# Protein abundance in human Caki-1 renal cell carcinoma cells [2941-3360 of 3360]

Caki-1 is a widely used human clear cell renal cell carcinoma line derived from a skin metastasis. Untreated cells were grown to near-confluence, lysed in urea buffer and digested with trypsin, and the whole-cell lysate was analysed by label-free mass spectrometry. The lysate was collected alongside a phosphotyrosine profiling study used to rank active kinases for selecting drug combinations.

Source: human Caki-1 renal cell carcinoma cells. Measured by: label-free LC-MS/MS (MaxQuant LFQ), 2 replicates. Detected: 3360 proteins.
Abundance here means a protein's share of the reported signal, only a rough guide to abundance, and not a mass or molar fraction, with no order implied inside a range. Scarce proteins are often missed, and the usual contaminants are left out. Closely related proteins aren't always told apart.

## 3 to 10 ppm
Gene name,Description
ABCC1/ABCC3,Multidrug resistance-associated protein 1
ACBD6,Acyl-CoA-binding domain-containing protein 6
AFG2A,ATPase family gene 2 protein homolog A
AHCTF1,Protein ELYS
AIDA,"Axin interactor, dorsalization-associated protein"
AIF1L,Allograft inflammatory factor 1-like
ALG1,Chitobiosyldiphosphodolichol beta-mannosyltransferase
AMFR,E3 ubiquitin-protein ligase AMFR
ANKHD1,Ankyrin repeat and KH domain-containing protein 1
ANKLE2,Ankyrin repeat and LEM domain-containing protein 2
ANKMY2,Ankyrin repeat and MYND domain-containing protein 2
APPL1,DCC-interacting protein 13-alpha
ARFGEF2,Brefeldin A-inhibited guanine nucleotide-exchange protein 2
ARHGAP12,Rho GTPase-activating protein 12
ARHGEF10,Rho guanine nucleotide exchange factor 10
ARID1A,AT-rich interactive domain-containing protein 1A
ATG16L1,Autophagy-related protein 16-1
ATP6AP2,Renin receptor
ATP6V1F,V-type proton ATPase subunit F
BABAM2,BRISC and BRCA1-A complex member 2
BAZ1B,Tyrosine-protein kinase BAZ1B
BAZ2A,Bromodomain adjacent to zinc finger domain protein 2A
BCKDHA,"2-oxoisovalerate dehydrogenase subunit alpha, mitochondrial"
BRD4,Bromodomain-containing protein 4
BUD23,18S rRNA (guanine-N(7))-methyltransferase
CAMSAP2,Calmodulin-regulated spectrin-associated protein 2
CCNH,Cyclin-H
CCNK,Cyclin-K
CDC16,Cell division cycle protein 16 homolog
CDC42BPA,Serine/threonine-protein kinase MRCK alpha
CDK12/CDK13,Cyclin-dependent kinase 12
CEP43,Centrosomal protein 43
CHD1,Chromodomain-helicase-DNA-binding protein 1
CHD1L,Chromodomain-helicase-DNA-binding protein 1-like
CMC1,COX assembly mitochondrial protein homolog
CMTR1,Cap-specific mRNA (nucleoside-2'-O-)-methyltransferase 1
COG1,Conserved oligomeric Golgi complex subunit 1
COQ9,"Ubiquinone biosynthesis protein COQ9, mitochondrial"
CPNE8,Copine-8
CRNKL1,Crooked neck-like protein 1
CTU1,Cytoplasmic tRNA 2-thiolation protein 1
CWC22,Pre-mRNA-splicing factor CWC22 homolog
CYBRD1,Plasma membrane ascorbate-dependent reductase CYBRD1
DAXX,Death domain-associated protein 6
DCP1B,mRNA-decapping enzyme 1B
DCTN6,Dynactin subunit 6
DEGS1,Sphingolipid delta(4)-desaturase DES1
DENND10/DENND10P1,DENN domain-containing protein 10
DIDO1,Death-inducer obliterator 1
DMAP1,DNA methyltransferase 1-associated protein 1
DNAAF5,Dynein axonemal assembly factor 5
DOCK2,Dedicator of cytokinesis protein 2
DPCD,Protein DPCD
EHMT1,Histone-lysine N-methyltransferase EHMT1
ELF1,ETS-related transcription factor Elf-1
ELP1,Elongator complex protein 1
ERAL1,"GTPase Era, mitochondrial"
ERGIC3,Endoplasmic reticulum-Golgi intermediate compartment protein 3
ERI3,ERI1 exoribonuclease 3
ETNK1,Ethanolamine kinase 1
EXOC2,Exocyst complex component 2
EXOC3,Exocyst complex component 3
FAM107B,Protein FAM107B
FAM83H,Protein FAM83H
FAM91A1,Protein FAM91A1
FIS1,Mitochondrial fission 1 protein
FKBP14,Peptidyl-prolyl cis-trans isomerase FKBP14
FTSJ1,tRNA (cytidine(32)/guanosine(34)-2'-O)-methyltransferase
GABPA,GA-binding protein alpha chain
GGPS1,Geranylgeranyl pyrophosphate synthase
GINS2,DNA replication complex GINS protein PSF2
GMPPB,Mannose-1-phosphate guanylyltransferase catalytic subunit beta
GNL1,Guanine nucleotide-binding protein-like 1
GOLGA2,Golgin subfamily A member 2
GOPC,Golgi-associated PDZ and coiled-coil motif-containing protein
GPATCH8/ZNF804A/ZNF804B,G patch domain-containing protein 8
GPHN,Gephyrin
GPKOW,G-patch domain and KOW motifs-containing protein
GTF2B,Transcription initiation factor IIB
GTF3C2,General transcription factor 3C polypeptide 2
GTPBP1,GTP-binding protein 1
HAGH,"Hydroxyacylglutathione hydrolase, mitochondrial"
HARS2,"Histidine--tRNA ligase, mitochondrial"
HAUS7,HAUS augmin-like complex subunit 7
HDHD2,Haloacid dehalogenase-like hydrolase domain-containing protein 2
HDHD5,Haloacid dehalogenase-like hydrolase domain-containing 5
HEATR3,HEAT repeat-containing protein 3
HERC5,E3 ISG15--protein ligase HERC5
HIBCH,"3-hydroxyisobutyryl-CoA hydrolase, mitochondrial"
HMBS,Porphobilinogen deaminase
HPS6,BLOC-2 complex member HPS6
HRAS,GTPase HRas
HSF1,Heat shock factor protein 1
IFIT1,Antiviral innate immune response effector IFIT1
IKBKG,NF-kappa-B essential modulator
IMP4,U3 small nucleolar ribonucleoprotein protein IMP4
INTS3,Integrator complex subunit 3
IVD,"Isovaleryl-CoA dehydrogenase, mitochondrial"
IWS1,Protein IWS1 homolog
KCMF1,E3 ubiquitin-protein ligase KCMF1
KIAA2013,Uncharacterized protein KIAA2013
KIF20A,Kinesin-like protein KIF20A
L3HYPDH,Trans-3-hydroxy-L-proline dehydratase
LCP1,Plastin-2
LENG8,Leukocyte receptor cluster member 8
LEO1,RNA polymerase-associated protein LEO1
LMF2,Lipase maturation factor 2
MAN2A1/MAN2A2,Alpha-mannosidase 2
MAVS,Mitochondrial antiviral-signaling protein
MEPCE,7SK snRNA methylphosphate capping enzyme
MICU2,"Calcium uptake protein 2, mitochondrial"
MIPEP,Mitochondrial intermediate peptidase
MKLN1,Muskelin
MLLT1,Protein ENL
MMAB,Corrinoid adenosyltransferase MMAB
MOV10,Helicase MOV-10
MPG,DNA-3-methyladenine glycosylase
MRM3,"rRNA methyltransferase 3, mitochondrial"
MRPL21,Large ribosomal subunit protein bL21m
MRPL22,Large ribosomal subunit protein uL22m
MRPS24,Small ribosomal subunit protein uS3m
MTRR,Methionine synthase reductase
MVB12A,Multivesicular body subunit 12A
MVD,Diphosphomevalonate decarboxylase
MYO9B,Unconventional myosin-IXb
NCAPG2,Condensin-2 complex subunit G2
NCBP3,Nuclear cap-binding protein subunit 3
NCK1/NCK2,SH2/SH3 adapter protein NCK1
NCSTN,Nicastrin
NDE1/NDEL1,Nuclear distribution protein nudE homolog 1
NDFIP2,NEDD4 family-interacting protein 2
NDUFB7,NADH dehydrogenase [ubiquinone] 1 beta subcomplex subunit 7
NECAP1,Adaptin ear-binding coat-associated protein 1
NOP9,Nucleolar protein 9
NR2F2/NR2F1,COUP transcription factor 2
NSD2,Histone-lysine N-methyltransferase NSD2
NUDT19,Acyl-coenzyme A diphosphatase NUDT19
NUP58,Nucleoporin p58/p45
OTUD4,OTU domain-containing protein 4
OVCA2,Esterase OVCA2
PCM1,Pericentriolar material 1 protein
PHF14,PHD finger protein 14
PIGS,GPI-anchor transamidase component PIGS
PKN1,Serine/threonine-protein kinase N1
PKN2,Serine/threonine-protein kinase N2
PLCB3,"1-phosphatidylinositol 4,5-bisphosphate phosphodiesterase beta-3"
PLEKHF2,Pleckstrin homology domain-containing family F member 2
PM20D2,Xaa-Arg dipeptidase
POLA2,DNA polymerase alpha subunit B
POLR1E,DNA-directed RNA polymerase I subunit RPA49
POLR1H,DNA-directed RNA polymerase I subunit RPA12
POLR2G,DNA-directed RNA polymerase II subunit RPB7
PPCS,Phosphopantothenate--cysteine ligase
PPIL4,Peptidyl-prolyl cis-trans isomerase-like 4
PPM1A,Protein phosphatase 1A
PPM1F,Protein phosphatase 1F
PPP1R10,Serine/threonine-protein phosphatase 1 regulatory subunit 10
PRKACB,cAMP-dependent protein kinase catalytic subunit beta
PROCR,Endothelial protein C receptor
PRPF18,Pre-mRNA-splicing factor 18
PSMF1,Proteasome inhibitor PI31 subunit
PTBP2,Polypyrimidine tract-binding protein 2
PUS7,Pseudouridylate synthase 7 homolog
PXDN,Peroxidasin homolog
PYROXD1,Pyridine nucleotide-disulfide oxidoreductase domain-containing protein 1
QTRT2,Queuine tRNA-ribosyltransferase accessory subunit 2
RAB5B,Ras-related protein Rab-5B
RABEP2,Rab GTPase-binding effector protein 2
RANBP9,Ran-binding protein 9
RBFOX2,RNA binding protein fox-1 homolog 2
RBM33,RNA-binding protein 33
RCC1L,RCC1-like G exchanging factor-like protein
RCOR1,REST corepressor 1
RDH13,Retinol dehydrogenase 13
REPS1,RalBP1-associated Eps domain-containing protein 1
RETSAT,"All-trans-retinol 13,14-reductase"
RIF1,Telomere-associated protein RIF1
RIMOC1,RAB7A-interacting MON1-CCZ1 complex subunit 1
RIOK2,Serine/threonine-protein kinase RIO2
RNF149,E3 ubiquitin-protein ligase RNF149
RNF181,E3 ubiquitin-protein ligase RNF181
ROCK1,Rho-associated protein kinase 1
RPAP1,RNA polymerase II-associated protein 1
RPRD2,Regulation of nuclear pre-mRNA domain-containing protein 2
RPS6KA4,Ribosomal protein S6 kinase alpha-4
RRAGA/RRAGB,Ras-related GTP-binding protein A
RRAS,Ras-related protein R-Ras
RSF1,Remodeling and spacing factor 1
RUFY1,RUN and FYVE domain-containing protein 1
SAMD4B,Protein Smaug homolog 2
SBNO1/SBNO2,Protein strawberry notch homolog 1
SCAF1,"Splicing factor, arginine/serine-rich 19"
SCAF11,Protein SCAF11
SEC24B,Protein transport protein Sec24B
SELENOF,Selenoprotein F
SETD3,Actin-histidine N-methyltransferase
SETD7,Histone-lysine N-methyltransferase SETD7
SFSWAP,"Splicing factor, suppressor of white-apricot homolog"
SIN3A,Paired amphipathic helix protein Sin3a
SLC25A1,"Tricarboxylate transport protein, mitochondrial"
SLC30A7,Zinc transporter 7
SLC7A6OS,Probable RNA polymerase II nuclear localization protein SLC7A6OS
SMYD3,Histone-lysine N-methyltransferase SMYD3
SNTB1,Beta-1-syntrophin
SNX8,Sorting nexin-8
SPATS2,Spermatogenesis-associated serine-rich protein 2
SPC25,Kinetochore protein Spc25
SPECC1,Cytospin-B
SVIP,Small VCP/p97-interacting protein
TACC1,Transforming acidic coiled-coil-containing protein 1
TAPBP,Tapasin
TARBP2,RISC-loading complex subunit TARBP2
TBC1D24,TBC1 domain family member 24
TBL2,Transducin beta-like protein 2
TDP2,Tyrosyl-DNA phosphodiesterase 2
THG1L,Probable tRNA(His) guanylyltransferase
TIMM17A,Mitochondrial import inner membrane translocase subunit Tim17-A
TMEM9,Proton-transporting V-type ATPase complex assembly regulator TMEM9
TRIAP1,TP53-regulated inhibitor of apoptosis 1
TRIM21,E3 ubiquitin-protein ligase TRIM21
TRIM22,E3 ubiquitin-protein ligase TRIM22
TRIM32,E3 ubiquitin-protein ligase TRIM32
TTI2,TELO2-interacting protein 2
UBFD1,Ubiquitin domain-containing protein UBFD1
URB2,Unhealthy ribosome biogenesis protein 2 homolog
UTP25,U3 small nucleolar RNA-associated protein 25 homolog
VPS51,Vacuolar protein sorting-associated protein 51 homolog
VTI1A,Vesicle transport through interaction with t-SNAREs homolog 1A
WASHC4,WASH complex subunit 4
WASHC5,WASH complex subunit 5
WDR44,WD repeat-containing protein 44
WDR55,WD repeat-containing protein 55
WRAP53,Telomerase Cajal body protein 1
WWC1,Protein KIBRA
YPEL5,Protein yippee-like 5
YTHDF1,YTH domain-containing family protein 1
ZMYM3,Zinc finger MYM-type protein 3
ZNF787,Zinc finger protein 787

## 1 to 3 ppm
Gene name,Protein
AATF,Protein AATF
ABL2,Tyrosine-protein kinase ABL2
ACSS2,"Acetyl-coenzyme A synthetase, cytoplasmic"
AKT1,RAC-alpha serine/threonine-protein kinase
AMOTL2,Angiomotin-like protein 2
ANKRD2,Ankyrin repeat domain-containing protein 2
ANKRD28,Serine/threonine-protein phosphatase 6 regulatory ankyrin repeat subunit A
ANKRD40,Ankyrin repeat domain-containing protein 40
ARL4C,ADP-ribosylation factor-like protein 4C
ATF7/ATF2,Cyclic AMP-dependent transcription factor ATF-7
ATG13,Autophagy-related protein 13
AURKA,Aurora kinase A
B3GAT3,Galactosylgalactosylxylosylprotein 3-beta-glucuronosyltransferase 3
BIRC5,Baculoviral IAP repeat-containing protein 5
BPTF,Nucleosome-remodeling factor subunit BPTF
BRIP1,Fanconi anemia group J protein
C19orf53,Leydig cell tumor 10 kDa protein homolog
CA3,Carbonic anhydrase 3
CCDC59,Thyroid transcription factor 1-associated protein 26
CCDC80,Coiled-coil domain-containing protein 80
CCN2,CCN family member 2
CCNB1,G2/mitotic-specific cyclin-B1
CENPB,Major centromere autoantigen B
CGAS,Cyclic GMP-AMP synthase
CHEK1,Serine/threonine-protein kinase Chk1
CHMP7,Charged multivesicular body protein 7
CHUK,Inhibitor of nuclear factor kappa-B kinase subunit alpha
CLCC1,Chloride channel CLIC-like protein 1
CNOT7,CCR4-NOT transcription complex subunit 7
COG3,Conserved oligomeric Golgi complex subunit 3
COMMD4,COMM domain-containing protein 4
CRIPT,Cysteine-rich PDZ-binding protein
CSNK1G3/CSNK1G2,Casein kinase I isoform gamma-3
DAPK1,Death-associated protein kinase 1
DAPK3,Death-associated protein kinase 3
DCTN5,Dynactin subunit 5
DDX51,ATP-dependent RNA helicase DDX51
DHRS4/DHRS4L1,Dehydrogenase/reductase SDR family member 4
DHTKD1,2-oxoadipate dehydrogenase complex component E1
DHX29,ATP-dependent RNA helicase DHX29
DHX40,Probable ATP-dependent RNA helicase DHX40
DNAJB4,DnaJ homolog subfamily B member 4
ECT2,Protein ECT2
ELMO2,Engulfment and cell motility protein 2
ERGIC2,Endoplasmic reticulum-Golgi intermediate compartment protein 2
EYA3,Protein phosphatase EYA3
FBN2,Fibrillin-2
FBXO28,F-box only protein 28
FBXO30,F-box only protein 30
FMNL1,Formin-like protein 1
GNG4,Guanine nucleotide-binding protein G(I)/G(S)/G(O) subunit gamma-4
GPALPP1,GPALPP motifs-containing protein 1
GPRIN1,G protein-regulated inducer of neurite outgrowth 1
H6PD,GDH/6PGL endoplasmic bifunctional protein
HEATR5B,HEAT repeat-containing protein 5B
HEATR6,HEAT repeat-containing protein 6
HELZ,Probable helicase with zinc finger domain
HPS5,BLOC-2 complex member HPS5
IBA57,"Iron-sulfur cluster assembly factor IBA57, mitochondrial"
IBTK,Inhibitor of Bruton tyrosine kinase
INTS13,Integrator complex subunit 13
IPO11,Importin-11
ISY1,Pre-mRNA-splicing factor ISY1 homolog
KCTD10/SGK2/TNFAIP1/…,BTB/POZ domain-containing adapter for CUL3-mediated RhoA degradation protein 3
KIAA1217,Sickle tail protein homolog
KIN,DNA/RNA-binding protein KIN17
KNOP1,Lysine-rich nucleolar protein 1
LDAH,Lipid droplet-associated hydrolase
LIG4,DNA ligase 4
MALSU1,Mitochondrial assembly of ribosomal large subunit protein 1
MAZ,Myc-associated zinc finger protein
MFN1,Mitofusin-1
MGLL,Monoglyceride lipase
MICU1,"Calcium uptake protein 1, mitochondrial"
MINPP1,Multiple inositol polyphosphate phosphatase 1
MORF4L1,Mortality factor 4-like protein 1
MPC2,Mitochondrial pyruvate carrier 2
MPRIP,Myosin phosphatase Rho-interacting protein
MRRF,"Ribosome-recycling factor, mitochondrial"
MRTFB,Myocardin-related transcription factor B
NAA25,"N-alpha-acetyltransferase 25, NatB auxiliary subunit"
NAA40,N-alpha-acetyltransferase 40
NDUFAF4,NADH dehydrogenase [ubiquinone] 1 alpha subcomplex assembly factor 4
NFKBIB,NF-kappa-B inhibitor beta
NFKBIE,NF-kappa-B inhibitor epsilon
NFXL1,NF-X1-type zinc finger protein NFXL1
NPEPL1,Probable aminopeptidase NPEPL1
PALS1,Protein PALS1
PARG,Poly(ADP-ribose) glycohydrolase
PATL1,Protein PAT1 homolog 1
PAXX,Protein PAXX
PCF11,Pre-mRNA cleavage complex 2 protein Pcf11
PDCD2,Programmed cell death protein 2
PHF3,PHD finger protein 3
PI4KB,Phosphatidylinositol 4-kinase beta
PLEKHA6,Pleckstrin homology domain-containing family A member 6
PNKP,Bifunctional polynucleotide phosphatase/kinase
PPP3CB,Serine/threonine-protein phosphatase 2B catalytic subunit beta isoform
PRC1,Protein regulator of cytokinesis 1
PRSS23,Serine protease 23
PTPRM,Receptor-type tyrosine-protein phosphatase mu
PURB,Transcriptional regulator protein Pur-beta
RAB12,Ras-related protein Rab-12
RABGAP1L,Rab GTPase-activating protein 1-like
RABGEF1,Rab5 GDP/GTP exchange factor
RALBP1,RalA-binding protein 1
RANBP10,Ran-binding protein 10
REPIN1,DNA-binding protein REPIN1
RINT1,RAD50-interacting protein 1
RNGTT,mRNA-capping enzyme
RPP25L,Ribonuclease P protein subunit p25-like protein
RSPRY1,RING finger and SPRY domain-containing protein 1
SARG,Specifically androgen-regulated gene protein
SELENOO,"Protein adenylyltransferase SelO, mitochondrial"
SEMA7A,Semaphorin-7A
SENP3,Sentrin-specific protease 3
SERPINB9,Serpin B9
SIL1,Nucleotide exchange factor SIL1
SLC12A2,Solute carrier family 12 member 2
SLFN13,Schlafen family member 13
SMC6,Structural maintenance of chromosomes protein 6
SMURF2,E3 ubiquitin-protein ligase SMURF2
SNX4,Sorting nexin-4
SPOUT1,28S rRNA (uridine-N(3))-methyltransferase
SUGP1,SURP and G-patch domain-containing protein 1
SUGP2,SURP and G-patch domain-containing protein 2
TBC1D12,TBC1 domain family member 12
TBCC,Tubulin-specific chaperone C
TBPL1,TATA box-binding protein-like 1
TCEAL4/TCEAL2,Transcription elongation factor A protein-like 4
TFB1M,"Dimethyladenosine transferase 1, mitochondrial"
TGFB2,Transforming growth factor beta-2 proprotein
THADA,tRNA (32-2'-O)-methyltransferase regulator THADA
TNFSF9,Tumor necrosis factor ligand superfamily member 9
TRIM24,Transcription intermediary factor 1-alpha
TRIM55,Tripartite motif-containing protein 55
TTC39C,Tetratricopeptide repeat protein 39C
TTC5,Tetratricopeptide repeat protein 5
TTC9C,Tetratricopeptide repeat protein 9C
TTK,Dual specificity protein kinase TTK
TTYH3,Protein tweety homolog 3
URI1,Unconventional prefoldin RPB5 interactor 1
USP1,Ubiquitin carboxyl-terminal hydrolase 1
USP19,Ubiquitin carboxyl-terminal hydrolase 19
VAV2,Guanine nucleotide exchange factor VAV2
VPS37A,Vacuolar protein sorting-associated protein 37A
XPC,DNA repair protein complementing XP-C cells
ZDHHC13,Palmitoyltransferase ZDHHC13
ZFAND6,AN1-type zinc finger protein 6
ZMYND11,Zinc finger MYND domain-containing protein 11
ZNF346,Zinc finger protein 346
ZNF579,Zinc finger protein 579
ZNF638,Zinc finger protein 638
ZNHIT6,Box C/D snoRNA protein 1
ZWINT,Outer kinetochore KNL1 complex subunit ZWINT

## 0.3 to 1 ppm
Gene,Protein
AKAP1,"A-kinase anchor protein 1, mitochondrial"
ALG13,UDP-N-acetylglucosamine transferase subunit ALG13
ALG5,Dolichyl-phosphate beta-glucosyltransferase
APAF1,Apoptotic protease-activating factor 1
ARHGEF18,Rho guanine nucleotide exchange factor 18
CDCA3,Cell division cycle-associated protein 3
CGNL1,Cingulin-like protein 1
CYB5R4,Cytochrome b5 reductase 4
FAM111A,Serine protease FAM111A
FBXO9,F-box only protein 9
FGD6,"FYVE, RhoGEF and PH domain-containing protein 6"
FNDC3A,Fibronectin type-III domain-containing protein 3A
IGF1R,Insulin-like growth factor 1 receptor
KIF20B,Kinesin-like protein KIF20B
LAMC2,Laminin subunit gamma-2
MAP3K4,Mitogen-activated protein kinase kinase kinase 4
MASTL,Serine/threonine-protein kinase greatwall
MAX,Protein max
MED1,Mediator of RNA polymerase II transcription subunit 1
MED23,Mediator of RNA polymerase II transcription subunit 23
MGA,MAX gene-associated protein
PLXNA1/PLXNA4,Plexin-A1
PRAG1,Inactive tyrosine-protein kinase PRAG1
SHROOM3,Protein Shroom3
THAP11,THAP domain-containing protein 11
ZFC3H1,Zinc finger C3H1 domain-containing protein

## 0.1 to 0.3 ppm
Gene,Protein name
FOXP4,Forkhead box protein P4